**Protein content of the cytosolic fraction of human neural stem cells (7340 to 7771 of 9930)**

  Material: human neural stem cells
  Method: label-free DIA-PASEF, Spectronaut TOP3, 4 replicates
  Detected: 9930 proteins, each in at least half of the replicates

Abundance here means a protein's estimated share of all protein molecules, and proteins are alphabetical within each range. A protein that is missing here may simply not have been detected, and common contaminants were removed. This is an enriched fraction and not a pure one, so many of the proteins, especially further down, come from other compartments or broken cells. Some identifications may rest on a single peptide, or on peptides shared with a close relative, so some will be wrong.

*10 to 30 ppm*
  ADNP2 – Activity-dependent neuroprotector homeobox protein 2
  AGGF1 – Angiogenic factor with G patch and FHA domains 1
  ARMH3 – Armadillo-like helical domain-containing protein 3
  ATCAY – Caytaxin
  ATP9A – Probable phospholipid-transporting ATPase IIA
  B9D2 – B9 domain-containing protein 2
  BFAR – Bifunctional apoptosis regulator
  CASP8AP2 – CASP8-associated protein 2
  CEP95 – Centrosomal protein of 95 kDa
  CHAF1A – Chromatin assembly factor 1 subunit A
  CHCHD7 – Coiled-coil-helix-coiled-coil-helix domain-containing protein 7
  CLN3 – Battenin
  DENND2A – DENN domain-containing protein 2A
  DOCK4 – Dedicator of cytokinesis protein 4
  ESRRB – Steroid hormone receptor ERR2
  GABRA3 – Gamma-aminobutyric acid receptor subunit alpha-3
  GAL3ST3 – Galactose-3-O-sulfotransferase 3
  GRM3 – Metabotropic glutamate receptor 3
  KIF27 – Kinesin-like protein KIF27
  LMBRD2 – G-protein coupled receptor-associated protein LMBRD2
  LRRC8D – Volume-regulated anion channel subunit LRRC8D
  MACIR – Macrophage immunometabolism regulator
  MAZ – Myc-associated zinc finger protein
  MTG2 – Mitochondrial ribosome-associated GTPase 2
  NADK – NAD kinase
  NCOA1 – Nuclear receptor coactivator 1
  PDE4DIP – Myomegalin
  PDP2 – [Pyruvate dehydrogenase [acetyl-transferring]]-phosphatase 2, mitochondrial
  PGPEP1 – Pyroglutamyl-peptidase 1
  PIGW – Glucosaminyl-phosphatidylinositol-acyltransferase PIGW
  PNPLA2 – Patatin-like phospholipase domain-containing protein 2
  PRKCZ – Protein kinase C zeta type
  REEP1 – Receptor expression-enhancing protein 1
  S100A4 – Protein S100-A4
  SAP30L – Histone deacetylase complex subunit SAP30L
  SENP7 – Sentrin-specific protease 7
  SERINC3 – Serine incorporator 3
  SEZ6L2 – Seizure 6-like protein 2
  ST3GAL1 – CMP-N-acetylneuraminate-beta-galactosamide-alpha-2,3-sialyltransferase 1
  STAT6 – Signal transducer and activator of transcription 6
  SYNJ2 – Synaptojanin-2
  THAP9 – DNA transposase THAP9
  THEM4 – Acyl-coenzyme A thioesterase THEM4
  TSPAN7 – Tetraspanin-7
  UQCC4 – Ubiquinol-cytochrome c reductase complex assembly factor 4
  ZDHHC4 – Palmitoyltransferase ZDHHC4
  ZNF432 – Zinc finger protein 432
  ZSCAN26 – Zinc finger and SCAN domain-containing protein 26

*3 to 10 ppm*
  ABCC11 – ATP-binding cassette sub-family C member 11
  ACAD11 – Acyl-CoA dehydrogenase family member 11
  ACD – Adrenocortical dysplasia protein homolog
  ADAT1 – tRNA-specific adenosine deaminase 1
  AKAP10 – A-kinase anchor protein 10, mitochondrial
  AKAP7 – A-kinase anchor protein 7 isoform gamma
  ALAS1 – 5-aminolevulinate synthase, non-specific, mitochondrial
  AMER1 – APC membrane recruitment protein 1
  ANAPC11 – Anaphase-promoting complex subunit 11
  ANKRD13C – Ankyrin repeat domain-containing protein 13C
  APBA3 – Amyloid-beta A4 precursor protein-binding family A member 3
  APOBEC3C – DNA dC->dU-editing enzyme APOBEC-3C
  ARF1 – ADP-ribosylation factor 1
  ARHGAP18 – Rho GTPase-activating protein 18
  ARHGAP29 – Rho GTPase-activating protein 29
  ARID4A – AT-rich interactive domain-containing protein 4A
  ARL6 – ADP-ribosylation factor-like protein 6
  ASB6 – Ankyrin repeat and SOCS box protein 6
  ATAD3B – ATPase family AAA domain-containing protein 3B
  ATF2 – Cyclic AMP-dependent transcription factor ATF-2
  AXIN1 – Axin-1
  B4GALNT4 – N-acetyl-beta-glucosaminyl-glycoprotein 4-beta-N-acetylgalactosaminyltransferase 1
  BACE1 – Beta-secretase 1
  BAHCC1 – BAH and coiled-coil domain-containing protein 1
  BAHD1 – Bromo adjacent homology domain-containing 1 protein
  BARD1 – BRCA1-associated RING domain protein 1
  BMERB1 – bMERB domain-containing protein 1
  BMF – Bcl-2-modifying factor
  BMI1 – Polycomb complex protein BMI-1
  BORCS7 – BLOC-1-related complex subunit 7
  BRF2 – Transcription factor IIIB 50 kDa subunit
  BRMS1 – Breast cancer metastasis-suppressor 1
  BRWD1 – Bromodomain and WD repeat-containing protein 1
  BTBD17 – BTB/POZ domain-containing protein 17
  BTG3 – Protein BTG3
  C15orf40 – UPF0235 protein C15orf40
  C1orf226 – Uncharacterized protein C1orf226
  C3 – Complement C3
  C3orf38 – Uncharacterized protein C3orf38
  CAAP1 – Caspase activity and apoptosis inhibitor 1
  CABIN1 – Calcineurin-binding protein cabin-1
  CABLES1 – CDK5 and ABL1 enzyme substrate 1
  CABS1 – Calcium-binding and spermatid-specific protein 1
  CACNA1H – Voltage-dependent T-type calcium channel subunit alpha-1H
  CADPS2 – Calcium-dependent secretion activator 2
  CAMK4 – Calcium/calmodulin-dependent protein kinase type IV
  CAPN6 – Calpain-6
  CASD1 – N-acetylneuraminate (7)9-O-acetyltransferase
  CCDC150 – Coiled-coil domain-containing protein 150
  CCDC186 – Coiled-coil domain-containing protein 186
  CCNL2 – Cyclin-L2
  CCPG1 – Cell cycle progression protein 1
  CDC42SE1 – CDC42 small effector protein 1
  CDH8 – Cadherin-8
  CDK19 – Cyclin-dependent kinase 19
  CEP152 – Centrosomal protein of 152 kDa
  CEP295 – Centrosomal protein of 295 kDa
  CEP68 – Centrosomal protein of 68 kDa
  CERS5 – Ceramide synthase 5
  CES2 – Cocaine esterase
  CGN – Cingulin
  CLSPN – Claspin
  CLSTN3 – Calsyntenin-3
  CNEP1R1 – Nuclear envelope phosphatase-regulatory subunit 1
  COL1A1 – Collagen alpha-1(I) chain
  COP1 – E3 ubiquitin-protein ligase COP1
  COPRS – Coordinator of PRMT5 and differentiation stimulator
  CPNE8 – Copine-8
  CPT1C – Palmitoyl thioesterase CPT1C
  CPTP – Ceramide-1-phosphate transfer protein
  CRTC3 – CREB-regulated transcription coactivator 3
  CRY2 – Cryptochrome-2
  CRYBG2 – Beta/gamma crystallin domain-containing protein 2
  CRYBG3 – Very large A-kinase anchor protein
  CRYM-AS1 – Putative uncharacterized protein CRYM-AS1
  CTSH – Pro-cathepsin H
  CTSV – Cathepsin L2
  CTXN1 – Cortexin-1
  CYB561 – Transmembrane ascorbate-dependent reductase CYB561
  CYBA – Cytochrome b-245 light chain
  DAB1 – Disabled homolog 1
  DACT3 – Dapper homolog 3
  DAPK1 – Death-associated protein kinase 1
  DHRSX – Polyprenol dehydrogenase
  DIPK1B – Divergent protein kinase domain 1B
  DNAAF9 – Dynein axonemal assembly factor 9
  DNAH10 – Dynein axonemal heavy chain 10
  DNAJC6 – Auxilin
  DONSON – Protein downstream neighbor of Son
  DSTYK – Dual serine/threonine and tyrosine protein kinase
  DTD2 – D-aminoacyl-tRNA deacylase 2
  DTX4 – E3 ubiquitin-protein ligase DTX4
  DUSP16 – Dual specificity protein phosphatase 16
  DZIP3 – E3 ubiquitin-protein ligase DZIP3
  E2F3 – Transcription factor E2F3
  E2F6 – Transcription factor E2F6
  EDARADD – Ectodysplasin-A receptor-associated adapter protein
  EDNRA – Endothelin-1 receptor
  EFCAB7 – EF-hand calcium-binding domain-containing protein 7
  EFR3A – Protein EFR3 homolog A
  EIF2AK3 – Eukaryotic translation initiation factor 2-alpha kinase 3
  ELF2 – ETS-related transcription factor Elf-2
  ENGASE – Cytosolic endo-beta-N-acetylglucosaminidase
  ENPP2 – Autotaxin
  EPB41L3 – Band 4.1-like protein 3
  EPC2 – Enhancer of polycomb homolog 2
  ERRFI1 – ERBB receptor feedback inhibitor 1
  ESCO2 – N-acetyltransferase ESCO2
  ESS2 – Splicing factor ESS-2 homolog
  EVI5 – Ecotropic viral integration site 5 protein homolog
  FAAP20 – Fanconi anemia core complex-associated protein 20
  FAM110B – Protein FAM110B
  FAM120C – Constitutive coactivator of PPAR-gamma-like protein 2
  FAM135A – Protein FAM135A
  FAM204A – Protein FAM204A
  FAS – Tumor necrosis factor receptor superfamily member 6
  FBXL3 – F-box/LRR-repeat protein 3
  FCHSD2 – F-BAR and double SH3 domains protein 2
  FEM1A – Protein fem-1 homolog A
  FGFRL1 – Fibroblast growth factor receptor-like 1
  FHIP2B – FHF complex subunit HOOK-interacting protein 2B
  FILIP1L – Filamin A-interacting protein 1-like
  FIRRM – FIGNL1-interacting regulator of recombination and mitosis
  FMNL3 – Formin-like protein 3
  FNIP1 – Folliculin-interacting protein 1
  FRMD5 – FERM domain-containing protein 5
  FRMD8 – FERM domain-containing protein 8
  FRZB – Secreted frizzled-related protein 3
  GALNT4 – Polypeptide N-acetylgalactosaminyltransferase 4
  GAS6 – Growth arrest-specific protein 6
  GDF11 – Growth/differentiation factor 11
  GEN1 – Flap endonuclease GEN homolog 1
  GGACT – Gamma-glutamylaminecyclotransferase
  GGNBP2 – Gametogenetin-binding protein 2
  GJC1 – Gap junction gamma-1 protein
  GLB1L – Beta-galactosidase-1-like protein
  GON4L – GON-4-like protein
  GPBP1L1 – Vasculin-like protein 1
  GPM6A – Neuronal membrane glycoprotein M6-a
  GPRC5B – G-protein coupled receptor family C group 5 member B
  GRAMD1B – Protein Aster-B
  H2BC26 – Histone H2B type 3-B
  HDAC5 – Histone deacetylase 5
  HECA – Headcase protein homolog
  HECW2 – E3 ubiquitin-protein ligase HECW2
  HELB – DNA helicase B
  HMG20B – SWI/SNF-related matrix-associated actin-dependent regulator of chromatin subfamily E member 1-related
  HTATIP2 – Protein HTATIP2
  HTD2 – Hydroxyacyl-thioester dehydratase type 2, mitochondrial
  ICE1 – Little elongation complex subunit 1
  IFNGR1 – Interferon gamma receptor 1
  IFRD1 – Interferon-related developmental regulator 1
  IFRD2 – Interferon-related developmental regulator 2
  IGFBP5 – Insulin-like growth factor-binding protein 5
  ILDR2 – Immunoglobulin-like domain-containing receptor 2
  ILRUN – Protein ILRUN
  INAFM2 – Putative transmembrane protein INAFM2
  IP6K2 – Inositol hexakisphosphate kinase 2
  ITGB3BP – Centromere protein R
  KALRN – Kalirin
  KAT6A – Histone acetyltransferase KAT6A
  KBTBD6 – Kelch repeat and BTB domain-containing protein 6
  KCTD2 – BTB/POZ domain-containing protein KCTD2
  KCTD6 – BTB/POZ domain-containing protein KCTD6
  KDM5A – Lysine-specific demethylase 5A
  KIAA0232 – Uncharacterized protein KIAA0232
  KIF21B – Kinesin-like protein KIF21B
  KLHL9 – Kelch-like protein 9
  L1TD1 – LINE-1 type transposase domain-containing protein 1
  LAMA3 – Laminin subunit alpha-3
  LDOC1 – Protein LDOC1
  LEKR1 – Protein LEKR1
  LFNG – Beta-1,3-N-acetylglucosaminyltransferase lunatic fringe
  LGALS3 – Galectin-3
  LGALS8 – Galectin-8
  LGR4 – Leucine-rich repeat-containing G-protein coupled receptor 4
  LIPG – Endothelial lipase
  LIX1L – LIX1-like protein
  LRCH1 – Leucine-rich repeat and calponin homology domain-containing protein 1
  LRR1 – Leucine-rich repeat protein 1
  LRRC3 – Leucine-rich repeat-containing protein 3
  LSM11 – U7 snRNA-associated Sm-like protein LSm11
  LYRM1 – LYR motif-containing protein 1
  MACROD2 – ADP-ribose glycohydrolase MACROD2
  MAGEH1 – Melanoma-associated antigen H1
  MAPK10 – Mitogen-activated protein kinase 10
  MAPKAPK5 – MAP kinase-activated protein kinase 5
  MARCHF6 – E3 ubiquitin-protein ligase MARCHF6
  MAX – Protein max
  MEIS1 – Homeobox protein Meis1
  MERTK – Tyrosine-protein kinase Mer
  METTL18 – Histidine protein methyltransferase 1 homolog
  MEX3C – RNA-binding E3 ubiquitin-protein ligase MEX3C
  MFHAS1 – Malignant fibrous histiocytoma-amplified sequence 1
  MMACHC – Cyanocobalamin reductase / alkylcobalamin dealkylase
  MMP15 – Matrix metalloproteinase-15
  MORC3 – MORC family CW-type zinc finger protein 3
  MPC1 – Mitochondrial pyruvate carrier 1
  MPHOSPH8 – M-phase phosphoprotein 8
  MPND – MPN domain-containing protein
  MPPED1 – Metallophosphoesterase domain-containing protein 1
  MRPL52 – Large ribosomal subunit protein mL52
  MRS2 – Magnesium transporter MRS2 homolog, mitochondrial
  MSL1 – Male-specific lethal 1 homolog
  MSL2 – E3 ubiquitin-protein ligase MSL2
  MTERF1 – Transcription termination factor 1, mitochondrial
  MTERF4 – Transcription termination factor 4, mitochondrial
  MTMR10 – Myotubularin-related protein 10
  MVP – Major vault protein
  MYO19 – Unconventional myosin-XIX
  NAA40 – N-alpha-acetyltransferase 40
  NCAM2 – Neural cell adhesion molecule 2
  NDEL1 – Nuclear distribution protein nudE-like 1
  NECAP1 – Adaptin ear-binding coat-associated protein 1
  NECTIN3 – Nectin-3
  NEURL4 – Neuralized-like protein 4
  NFATC4 – Nuclear factor of activated T-cells, cytoplasmic 4
  NOMO1 – BOS complex subunit NOMO1
  NR2C2AP – Nuclear receptor 2C2-associated protein
  NR2F1 – COUP transcription factor 1
  NRDE2 – Nuclear exosome regulator NRDE2
  NUDT8 – Mitochondrial coenzyme A diphosphatase NUDT8
  OGFRL1 – Opioid growth factor receptor-like protein 1
  ORMDL1 – ORM1-like protein 1
  ORMDL3 – ORM1-like protein 3
  PABIR1 – PPP2R1A-PPP2R2A-interacting phosphatase regulator 1
  PCDHGB4 – Protocadherin gamma-B4
  PEG3 – Paternally-expressed gene 3 protein
  PEX16 – Peroxisomal membrane protein PEX16
  PEX6 – Peroxisomal ATPase PEX6
  PHETA1 – Sesquipedalian-1
  PHF14 – PHD finger protein 14
  PHYKPL – 5-phosphohydroxy-L-lysine phospho-lyase
  PIEZO1 – Piezo-type mechanosensitive ion channel component 1
  PIGN – GPI ethanolamine phosphate transferase 1
  PIGO – GPI ethanolamine phosphate transferase 3, catalytic subunit
  PIK3CB – Phosphatidylinositol 4,5-bisphosphate 3-kinase catalytic subunit beta isoform
  PKMYT1 – Membrane-associated tyrosine- and threonine-specific cdc2-inhibitory kinase
  PKNOX1 – Homeobox protein PKNOX1
  PKNOX2 – Homeobox protein PKNOX2
  PLEKHH1 – Pleckstrin homology domain-containing family H member 1
  PLIN2 – Perilipin-2
  PLXNA4 – Plexin-A4
  PLXND1 – Plexin-D1
  POC1A – POC1 centriolar protein homolog A
  POLL – DNA polymerase lambda
  PPIP5K1 – Inositol hexakisphosphate and diphosphoinositol-pentakisphosphate kinase 1
  PPP1R16A – Protein phosphatase 1 regulatory subunit 16A
  PPP1R37 – Protein phosphatase 1 regulatory subunit 37
  PPP1R3F – Protein phosphatase 1 regulatory subunit 3F
  PPP1R9A – Neurabin-1
  PROS1 – Vitamin K-dependent protein S
  PSTPIP2 – Proline-serine-threonine phosphatase-interacting protein 2
  PTPN14 – Tyrosine-protein phosphatase non-receptor type 14
  PTPN5 – Tyrosine-protein phosphatase non-receptor type 5
  PTPRN – Receptor-type tyrosine-protein phosphatase-like N
  PYGM – Glycogen phosphorylase, muscle form
  PYROXD1 – Pyridine nucleotide-disulfide oxidoreductase domain-containing protein 1
  R3HDM2 – R3H domain-containing protein 2
  RAB11FIP2 – Rab11 family-interacting protein 2
  RAB33A – Ras-related protein Rab-33A
  RAB39A – Ras-related protein Rab-39A
  RAD51B – DNA repair protein RAD51 homolog 2
  RAI1 – Retinoic acid-induced protein 1
  RAP1GAP2 – Rap1 GTPase-activating protein 2
  RCCD1 – RCC1 domain-containing protein 1
  REC8 – Meiotic recombination protein REC8 homolog
  RFLNB – Refilin-B
  RHBDD1 – Rhomboid-related protein 4
  RIMKLB – Beta-citrylglutamate synthase B
  RNF115 – E3 ubiquitin-protein ligase RNF115
  RNF4 – E3 ubiquitin-protein ligase RNF4
  RPGRIP1L – Protein fantom
  S100A16 – Protein S100-A16
  S100A9 – Protein S100-A9
  SAMTOR – S-adenosylmethionine sensor upstream of mTORC1
  SCGN – Secretagogin
  SCOC – Short coiled-coil protein
  SEPHS2 – Selenide, water dikinase 2
  SERINC5 – Serine incorporator 5
  SETD1B – Histone-lysine N-methyltransferase SETD1B
  SFXN4 – Sideroflexin-4
  SFXN5 – Sideroflexin-5
  SGO2 – Shugoshin 2
  SGPP1 – Sphingosine-1-phosphate phosphatase 1
  SH2D5 – SH2 domain-containing protein 5
  SH3GL3 – Endophilin-A3
  SIX3 – Homeobox protein SIX3
  SLC16A2 – Monocarboxylate transporter 8
  SLC1A3 – Excitatory amino acid transporter 1
  SLC25A33 – Solute carrier family 25 member 33
  SLC25A44 – Solute carrier family 25 member 44
  SLC35B3 – Adenosine 3'-phospho 5'-phosphosulfate transporter 2
  SLC35C1 – GDP-fucose transporter 1
  SLC35C2 – Solute carrier family 35 member C2
  SLC35E2B – Solute carrier family 35 member E2B
  SLC7A11 – Cystine/glutamate transporter
  SLC7A8 – Large neutral amino acids transporter small subunit 2
  SLX4IP – Protein SLX4IP
  SMARCD3 – SWI/SNF-related matrix-associated actin-dependent regulator of chromatin subfamily D member 3
  SMIM1 – Small integral membrane protein 1
  SMPDL3A – Cyclic GMP-AMP phosphodiesterase SMPDL3A
  SMPDL3B – Acid sphingomyelinase-like phosphodiesterase 3b
  SMYD2 – N-lysine methyltransferase SMYD2
  SNRNP48 – U11/U12 small nuclear ribonucleoprotein 48 kDa protein
  SNTA1 – Alpha-1-syntrophin
  SPHK2 – Sphingosine kinase 2
  SPIRE1 – Protein spire homolog 1
  SRD5A3 – Polyprenal reductase
  ST3GAL2 – CMP-N-acetylneuraminate-beta-galactosamide-alpha-2,3-sialyltransferase 2
  ST8SIA2 – Alpha-2,8-sialyltransferase 8B
  STARD3 – StAR-related lipid transfer protein 3
  STK11 – Serine/threonine-protein kinase STK11
  SWSAP1 – ATPase SWSAP1
  SYNJ1 – Synaptojanin-1
  TAF1 – Transcription initiation factor TFIID subunit 1
  TAF11 – Transcription initiation factor TFIID subunit 11
  TAF1A – TATA box-binding protein-associated factor RNA polymerase I subunit A
  TAP1 – Antigen peptide transporter 1
  TASOR – Protein TASOR
  TBC1D20 – TBC1 domain family member 20
  TBKBP1 – TANK-binding kinase 1-binding protein 1
  TCEAL2 – Transcription elongation factor A protein-like 2
  TCF20 – Transcription factor 20
  TCF4 – Transcription factor 4
  TCF7L1 – Transcription factor 7-like 1
  TCTN1 – Tectonic-1
  TEX30 – Testis-expressed protein 30
  TGIF2 – Homeobox protein TGIF2
  THBS3 – Thrombospondin-3
  TIMM17A – Mitochondrial import inner membrane translocase subunit Tim17-A
  TK2 – Thymidine kinase 2, mitochondrial
  TMEM129 – E3 ubiquitin-protein ligase TM129
  TMEM18 – Transmembrane protein 18
  TMEM201 – Transmembrane protein 201
  TMEM219 – Insulin-like growth factor-binding protein 3 receptor
  TMEM51 – Transmembrane protein 51
  TMEM63A – Mechanosensitive cation channel TMEM63A
  TMOD2 – Tropomodulin-2
  TNIP1 – TNFAIP3-interacting protein 1
  TNK2 – Activated CDC42 kinase 1
  TP53 – Cellular tumor antigen p53
  TRIM44 – Tripartite motif-containing protein 44
  TRIM56 – E3 ubiquitin-protein ligase TRIM56
  TRIM68 – E3 ubiquitin-protein ligase TRIM68
  TTC8 – Tetratricopeptide repeat protein 8
  TTLL1 – Polyglutamylase complex subunit TTLL1
  TULP3 – Tubby-related protein 3
  UBXN2A – UBX domain-containing protein 2A
  UPF3A – Regulator of nonsense transcripts 3A
  USB1 – U6 snRNA phosphodiesterase 1
  USP21 – Ubiquitin carboxyl-terminal hydrolase 21
  USP46 – Ubiquitin carboxyl-terminal hydrolase 46
  VANGL1 – Vang-like protein 1
  WDR45 – WD repeat domain phosphoinositide-interacting protein 4
  WDR76 – WD repeat-containing protein 76
  XYLB – Xylulose kinase
  YOD1 – Ubiquitin thioesterase OTU1
  YPEL5 – Protein yippee-like 5
  ZBED5 – Zinc finger BED domain-containing protein 5
  ZBTB33 – Transcriptional regulator Kaiso
  ZBTB43 – Zinc finger and BTB domain-containing protein 43
  ZCCHC2 – Zinc finger CCHC domain-containing protein 2
  ZDHHC5 – Palmitoyltransferase ZDHHC5
  ZFAND5 – AN1-type zinc finger protein 5
  ZFP90 – Zinc finger protein 90 homolog
  ZGRF1 – 5'-3' DNA helicase ZGRF1
  ZKSCAN7 – Zinc finger protein with KRAB and SCAN domains 7
  ZNF195 – Zinc finger protein 195
  ZNF250 – Zinc finger protein 250
  ZNF277 – Zinc finger protein 277
  ZNF335 – Zinc finger protein 335
  ZNF512B – Zinc finger protein 512B
  ZNF607 – Zinc finger protein 607
  ZNF652 – Zinc finger protein 652
  ZNF664 – Zinc finger protein 664
  ZNF670 – Zinc finger protein 670
  ZNF709 – Zinc finger protein 709
  ZNF746 – Zinc finger protein 746
  ZNFX1 – NFX1-type zinc finger-containing protein 1
  ZNG1B – Zinc-regulated GTPase metalloprotein activator 1B
  ZSCAN2 – Zinc finger and SCAN domain-containing protein 2
  ZSWIM1 – Zinc finger SWIM domain-containing protein 1
  ZSWIM6 – Zinc finger SWIM domain-containing protein 6